Title: Protein abundance in Vibrio natriegens grown at 20 °C without added salinity [1-281 of 563]

Vibrio natriegens is a marine bacterium from salt marshes, notable for its very short doubling time and used as a synthetic biology chassis. Here the whole-cell proteome is profiled from bioreactor cultures grown at 20 °C at the lowest salinity level (S0), sampled at the second time point.

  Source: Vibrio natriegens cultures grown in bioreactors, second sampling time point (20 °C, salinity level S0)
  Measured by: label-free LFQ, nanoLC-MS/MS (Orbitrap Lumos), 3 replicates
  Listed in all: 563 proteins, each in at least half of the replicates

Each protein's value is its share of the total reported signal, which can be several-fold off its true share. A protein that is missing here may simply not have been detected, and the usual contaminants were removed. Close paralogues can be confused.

Elongation factor Tu (tuf): 2.6%; Elongation factor G (fusA): 2.1%; Glutamine synthetase (BA894_00700): 2%; 30S ribosomal protein S5 (rpsE): 1.9%; 30S ribosomal protein S1 (BA894_09940): 1.7%; 30S ribosomal protein S7 (rpsG): 1.7%; ATP synthase subunit beta (atpD): 1.7%; Glyceraldehyde-3-phosphate dehydrogenase (BA894_10825): 1.7%; 50S ribosomal protein L2 (rplB): 1.6%; 50S ribosomal protein L11 (rplK): 1.4%; Serine hydroxymethyltransferase (glyA): 1.4%; 50S ribosomal protein L3 (rplC): 1.4%; Pyruvate dehydrogenase E1 component (BA894_12655): 1.4%; 50S ribosomal protein L1 (rplA): 1.3%; 50S ribosomal protein L15 (rplO): 1.3%; Enolase (eno): 1.3%; 30S ribosomal protein S4 (rpsD): 1.3%; 50S ribosomal protein L17 (rplQ): 1.2%; Trigger factor (tig): 1.1%; 30S ribosomal protein S9 (rpsI): 1.1%; 30S ribosomal protein S2 (rpsB): 1.1%; 50S ribosomal protein L5 (rplE): 1.1%; DNA-directed RNA polymerase subunit beta (rpoC): 1%; Ketol-acid reductoisomerase (NADP(+)) (ilvC): 1%; Glutamate synthase subunit alpha (BA894_02705): 0.98%; 50S ribosomal protein L22 (rplV): 0.91%; Cold-shock protein (BA894_23990): 0.89%.
50S ribosomal protein L18 (rplR): 0.86%; 50S ribosomal protein L6 (rplF): 0.86%; Cold-shock protein (BA894_20480): 0.83%; 30S ribosomal protein S11 (rpsK): 0.81%; 30S ribosomal protein S10 (rpsJ): 0.81%; 30S ribosomal protein S3 (rpsC): 0.8%; 50S ribosomal protein L9 (rplI): 0.8%; Cysteine synthase (BA894_04290): 0.78%; 50S ribosomal protein L16 (rplP): 0.76%; DNA-directed RNA polymerase subunit beta (rpoB): 0.75%; 50S ribosomal protein L29 (rpmC): 0.74%; Elongation factor Ts (tsf): 0.74%; 50S ribosomal protein L28 (rpmB): 0.73%; 50S ribosomal protein L19 (rplS): 0.73%; 30S ribosomal protein S8 (rpsH): 0.72%; 50S ribosomal protein L14 (rplN): 0.7%; GTP-binding protein TypA (BA894_00705): 0.7%; Peptidase (BA894_09475): 0.66%; D-3-phosphoglycerate dehydrogenase (BA894_13070): 0.65%; Phosphomethylpyrimidine synthase (thiC): 0.6%; DNA-directed RNA polymerase subunit alpha (rpoA): 0.59%; 50S ribosomal protein L4 (rplD): 0.58%; Peroxidase (BA894_03205): 0.58%; Polyribonucleotide nucleotidyltransferase (pnp): 0.58%; 30S ribosomal protein S6 (rpsF): 0.57%; 50S ribosomal protein L13 (rplM): 0.55%; Class II fructose-bisphosphate aldolase (BA894_13095): 0.54%.
Carbamoyl-phosphate synthase large chain (carB): 0.53%; Phosphoenolpyruvate-protein phosphotransferase (BA894_04280): 0.52%; Transketolase (BA894_13110): 0.51%; Peptidyl-prolyl cis-trans isomerase (BA894_01930): 0.51%; 30S ribosomal protein S12 (rpsL): 0.51%; 60 kDa chaperonin (groL): 0.49%; Chaperone protein DnaK (dnaK): 0.49%; 5-methyltetrahydropteroyltriglutamate--homocysteine methyltransferase (metE): 0.48%; Phosphoribosylformylglycinamidine cyclo-ligase (purM): 0.48%; 5-methyltetrahydropteroyltriglutamate--homocysteine methyltransferase (BA894_24330): 0.48%; Phosphoglycerate kinase (pgk): 0.47%; Isocitrate dehydrogenase, NADP-dependent (BA894_05665): 0.46%; Pyruvate kinase (BA894_02235): 0.46%; 30S ribosomal protein S13 (rpsM): 0.44%; 50S ribosomal protein L20 (rplT): 0.44%; Dihydroxy-acid dehydratase (ilvD): 0.42%; Aromatic amino acid aminotransferase (BA894_09375): 0.38%; Phosphoribosylformylglycinamidine synthase (purL): 0.36%; 50S ribosomal protein L23 (rplW): 0.36%; Aspartate-semialdehyde dehydrogenase (asd): 0.36%; 50S ribosomal protein L10 (rplJ): 0.35%; 50S ribosomal protein L21 (rplU): 0.34%; PTS glucose transporter subunit IIA (BA894_04275): 0.33%; Lipoprotein (metQ): 0.32%; 3-isopropylmalate dehydrogenase (leuB): 0.31%; Transaldolase (tal): 0.31%; Methylenetetrahydrofolate reductase (BA894_13985): 0.3%.
Acetyl-CoA carboxylase biotin carboxylase subunit (BA894_14570): 0.29%; Argininosuccinate synthase (argG): 0.29%; Oligopeptide ABC transporter substrate-binding protein OppA (BA894_10235): 0.28%; Dihydrolipoyl dehydrogenase (BA894_12645): 0.27%; Uncharacterized protein (BA894_24325): 0.27%; 30S ribosomal protein S18 (rpsR): 0.27%; 2,3-bisphosphoglycerate-independent phosphoglycerate mutase (gpmI): 0.26%; 50S ribosomal protein L24 (rplX): 0.26%; Ribose-phosphate pyrophosphokinase (prs): 0.26%; ATP synthase subunit b (atpF): 0.26%; Adenylosuccinate lyase (BA894_06175): 0.26%; PTS sugar transporter (BA894_04285): 0.25%; Aconitate hydratase B (BA894_12560): 0.25%; 30S ribosomal protein S16 (rpsP): 0.25%; Peptidyl-prolyl cis-trans isomerase (BA894_14055): 0.24%; Vitamin B12 transporter BtuB (btuB): 0.24%; ATP synthase gamma chain (atpG): 0.24%; ATP-dependent RNA helicase DeaD (deaD): 0.24%; ABC transporter substrate-binding protein (BA894_10185): 0.23%; 6-phosphogluconate dehydrogenase, decarboxylating (BA894_08350): 0.23%; Bifunctional aspartate kinase/homoserine dehydrogenase I (BA894_02745): 0.22%; Threonine synthase (BA894_02755): 0.22%; Branched-chain amino acid aminotransferase (BA894_22100): 0.22%; 50S ribosomal protein L27 (rpmA): 0.22%; Ribonuclease E (rne): 0.22%; DNA-binding protein HU (BA894_05080): 0.22%; Glutamate synthase (gltD): 0.21%.
Bifunctional purine biosynthesis protein PurH (purH): 0.21%; 50S ribosomal protein L33 (rpmG): 0.21%; ABC transporter ATP-binding protein (BA894_17755): 0.2%; Phosphoribosylamine--glycine ligase (purD): 0.2%; 30S ribosomal protein S21 (rpsU): 0.2%; Peptidyl-prolyl cis-trans isomerase (BA894_06275): 0.2%; Sulfite reductase (cysI): 0.19%; 3-oxoacyl-ACP reductase (fabG): 0.19%; 4-hydroxy-tetrahydrodipicolinate synthase (dapA): 0.19%; Sulfate adenylyltransferase subunit 1 (cysN): 0.19%; Uncharacterized protein (BA894_16290): 0.19%; Phosphate acetyltransferase (BA894_10200): 0.18%; Na(+)-translocating NADH-quinone reductase subunit A (nqrA): 0.18%; Acetyltransferase component of pyruvate dehydrogenase complex (aceF): 0.18%; 30S ribosomal protein S17 (rpsQ): 0.18%; Phosphoserine aminotransferase (serC): 0.18%; Transcription termination factor Rho (rho): 0.17%; Superoxide dismutase (BA894_10590): 0.17%; Adenylate kinase (adk): 0.17%; Asparagine synthase B (asnB): 0.17%; Iron ABC transporter substrate-binding protein (BA894_12525): 0.16%; 3-isopropylmalate dehydratase small subunit (leuD): 0.16%; Protein-export protein SecB (secB): 0.16%; Acyl carrier protein (acpP): 0.16%; Nickel/dipeptide/oligopeptide ABC transporter substrate-binding protein (BA894_00230): 0.16%; Cold-shock protein (BA894_16640): 0.16%; Iron ABC transporter substrate-binding protein (BA894_07115): 0.16%.
50S ribosomal protein L34 (rpmH): 0.16%, detected in 2 of 3; Threonine--tRNA ligase (thrS): 0.16%; Adenylosuccinate synthetase (purA): 0.15%; ATP synthase subunit delta (atpH): 0.15%; Dihydrolipoyllysine-residue succinyltransferase component of 2-oxoglutarate dehydrogenase complex (BA894_04640): 0.15%; 2-oxoglutarate dehydrogenase E1 component (BA894_04635): 0.15%; Phosphoribosylaminoimidazole-succinocarboxamide synthase (purC): 0.15%; Leucine--tRNA ligase (leuS): 0.15%; Na(+)-translocating NADH-quinone reductase subunit F (nqrF): 0.15%; Succinate dehydrogenase flavoprotein subunit (BA894_04625): 0.15%; Thioredoxin (BA894_15205): 0.15%; Translation initiation factor IF-3 (BA894_06840): 0.14%; DNA-binding protein (BA894_14700): 0.14%; Oligopeptidase A (BA894_00290): 0.14%; 30S ribosomal protein S19 (rpsS): 0.14%; 50S ribosomal protein L30 (rpmD): 0.13%; O-succinylhomoserine (Thiol)-lyase (BA894_13995): 0.13%; Phosphoenolpyruvate carboxylase (ppc): 0.13%; Sulfite reductase (cysJ): 0.13%; Sulfate adenylyltransferase subunit 2 (cysD): 0.13%; Cysteine desulfurase IscS (iscS): 0.13%; Uncharacterized protein (BA894_15290): 0.13%; Succinate--CoA ligase (sucC): 0.13%; 2,3,4,5-tetrahydropyridine-2,6-dicarboxylate N-succinyltransferase (dapD): 0.13%; ATP phosphoribosyltransferase (hisG): 0.12%; GMP synthase [glutamine-hydrolyzing] (guaA): 0.12%; 50S ribosomal protein L25 (rplY): 0.12%.
Glutamate synthase large subunit (BA894_02695): 0.12%; Nickel transporter (BA894_05590): 0.12%; 3-hydroxydecanoyl-[acyl-carrier-protein] dehydratase (fabA): 0.12%; Transcription termination/antitermination protein NusG (nusG): 0.12%; TRAP ABC transporter substrate-binding protein (BA894_16260): 0.11%; Carbamoyl-phosphate synthase small chain (carA): 0.11%; 50S ribosomal protein L32 (rpmF): 0.11%; Translation initiation factor IF-2 (infB): 0.11%; Peroxiredoxin (BA894_16660): 0.11%; Isoleucine--tRNA ligase (ileS): 0.11%; Amidophosphoribosyltransferase (purF): 0.11%; ATP-dependent zinc metalloprotease FtsH (hflB): 0.11%; Transcriptional regulator Crp (BA894_14120): 0.11%; Phospho-2-dehydro-3-deoxyheptonate aldolase (BA894_16285): 0.11%; Phenylalanine--tRNA ligase beta subunit (pheT): 0.11%; ATP-dependent RNA helicase RhlE (rhlE): 0.11%; Uncharacterized protein (BA894_08020): 0.11%; Probable cytosol aminopeptidase (pepA): 0.11%; S-ribosylhomocysteine lyase (luxS): 0.1%; C4-dicarboxylate ABC transporter substrate-binding protein (BA894_02085): 0.1%; Reactive intermediate/imine deaminase (BA894_13440): 0.099%; 6-phosphogluconolactonase (BA894_08355): 0.098%; Uncharacterized protein (BA894_17335): 0.098%; Alanine--tRNA ligase (alaS): 0.097%; Tryptophan synthase alpha chain (trpA): 0.096%; Asparagine--tRNA ligase (asnS): 0.096%; Acetyl-coenzyme A carboxylase carboxyl transferase subunit alpha (accA): 0.095%.
Outer membrane channel protein TolC (BA894_02435): 0.095%; 3-oxoacyl-[acyl-carrier-protein] synthase 2 (BA894_10045): 0.094%; Acetate kinase (ackA): 0.09%; DNA gyrase subunit A (gyrA): 0.09%; D-alanyl-D-alanine carboxypeptidase (BA894_03855): 0.09%; Na(+)-translocating NADH-quinone reductase subunit C (nqrC): 0.089%; Ferric anguibactin-binding protein (BA894_18725): 0.089%; Diaminopimelate decarboxylase (lysA): 0.088%; NAD(P) transhydrogenase subunit alpha (BA894_22575): 0.088%; 3-isopropylmalate dehydratase large subunit (leuC): 0.088%; Glycine--tRNA ligase beta subunit (glyS): 0.088%; Glycine dehydrogenase (decarboxylating) (gcvP): 0.087%; Chaperone protein skp (BA894_11685): 0.087%; Glutamate--tRNA ligase (gltX): 0.087%; Transcription termination/antitermination protein NusA (nusA): 0.086%; Glycine cleavage system protein T (gcvT): 0.086%; Cell division protein ZapB (zapB): 0.086%; Ubiquinol-cytochrome c reductase iron-sulfur subunit (BA894_02500): 0.086%; Aspartate--tRNA ligase (aspS): 0.086%; NAD-dependent malic enzyme (maeA): 0.085%; Serine--tRNA ligase (serS): 0.085%; Inosine-5-monophosphate dehydrogenase (guaB): 0.085%; Ligand-gated channel (BA894_19325): 0.084%; 3-dehydroquinate synthase (aroB): 0.082%; Phospho-2-dehydro-3-deoxyheptonate aldolase (BA894_02985): 0.081%; Aldehyde-alcohol dehydrogenase (BA894_10605): 0.08%; Argininosuccinate lyase (argH): 0.08%.
DNA-binding protein (BA894_06200): 0.079%; Acetylglutamate kinase (BA894_13960): 0.079%; Glucose-6-phosphate isomerase (pgi): 0.078%; HflK protein (BA894_14205): 0.078%; 30S ribosomal protein S20 (rpsT): 0.078%; Malate dehydrogenase (mdh): 0.078%; Outer membrane protein assembly factor BamB (bamB): 0.077%; Beta-ketoacyl-[acyl-carrier-protein] synthase I (BA894_10980): 0.077%; Tryptophan synthase beta chain (trpB): 0.077%; Outer membrane protein assembly factor BamA (bamA): 0.076%; ATP-dependent 6-phosphofructokinase (pfkA): 0.075%; Bifunctional aspartate kinase/homoserine dehydrogenase II (BA894_13990): 0.075%; Methionine synthase (BA894_13735): 0.074%; Histidine--tRNA ligase (hisS): 0.074%; Citrate synthase (BA894_04610): 0.074%; der: 0.074%; Uridylate kinase (pyrH): 0.073%; Pyrimidine/purine nucleoside phosphorylase (ppnP): 0.073%; Uncharacterized protein (BA894_04160): 0.073%; Acetyl-coenzyme A carboxylase carboxyl transferase subunit beta (accD): 0.073%; N-acetyl-gamma-glutamyl-phosphate reductase (argC): 0.072%; Rod shape-determining protein (BA894_13610): 0.071%; Oxaloacetate decarboxylase subunit alpha (BA894_12780): 0.071%; Probable alpha-L-glutamate ligase (rimK): 0.071%; Ribosome-recycling factor (frr): 0.07%; Inositol-1-monophosphatase (BA894_03260): 0.068%; N5-carboxyaminoimidazole ribonucleotide mutase (purE): 0.068%.
Acetolactate synthase (BA894_15680): 0.068%; Glutamate-1-semialdehyde 2,1-aminomutase (hemL): 0.068%; Homoserine kinase (thrB): 0.068%; Cytochrome C (BA894_00650): 0.066%; 30S ribosomal protein S14 (rpsN): 0.065%; L-threonine dehydratase (ilvA): 0.065%; Uncharacterized protein (BA894_12395): 0.065%; Energy-dependent translational throttle protein EttA (BA894_03000): 0.065%; Membrane protein insertase YidC (yidC): 0.065%; 30S ribosomal protein S15 (rpsO): 0.064%; ATP-dependent Clp protease ATP-binding subunit ClpX (clpX): 0.064%; CTP synthase (pyrG): 0.064%; Iron-sulfur cluster insertion protein ErpA (erpA): 0.064%; 2-isopropylmalate synthase (leuA): 0.063%; ABC transporter substrate-binding protein (BA894_23380): 0.062%, detected in 2 of 3; Transcriptional regulator (BA894_11635): 0.062%; Colicin I receptor (BA894_04960): 0.062%; Succinate--CoA ligase (sucD): 0.062%; Lysine--tRNA ligase (lysS): 0.062%; Aspartokinase (BA894_13730): 0.061%; Outer membrane protein assembly factor BamC (bamC): 0.061%; Ribosome-binding ATPase YchF (ychF): 0.06%; Single-stranded DNA-binding protein (BA894_13700): 0.059%; Pseudouridine synthase (BA894_03040): 0.057%; Fructose-1,6-bisphosphatase class 1 (fbp): 0.057%; Amino acid ABC transporter substrate-binding protein (BA894_15830): 0.057%; 3-phosphoshikimate 1-carboxyvinyltransferase (aroA): 0.056%.
RNA chaperone ProQ (proQ): 0.056%; Uncharacterized protein (BA894_19210): 0.055%; Peptidase M16 (BA894_12760): 0.055%; 50S ribosomal protein L7/L12 (rplL): 0.055%; Uncharacterized protein (BA894_03340): 0.055%; Proline--tRNA ligase (proS): 0.055%; Formate acetyltransferase (BA894_05570): 0.054%; Valine--tRNA ligase (valS): 0.054%; Lipoprotein (BA894_02310): 0.054%; Peptidyl-prolyl cis-trans isomerase (BA894_11905): 0.053%; Histidine biosynthesis bifunctional protein HisIE (hisI): 0.053%.

The most abundant proteins are the translation machinery, including elongation factors Tu and G and many ribosomal proteins, as expected for a fast-growing bacterium. Glutamine synthetase ranks near the top; glutamate and glutamine serve as osmolytes in this species as well as being central to nitrogen assimilation. Two cold-shock proteins are also among the more abundant proteins, in keeping with growth at a low temperature. Values are each protein's share of the total measured protein signal, not absolute amounts.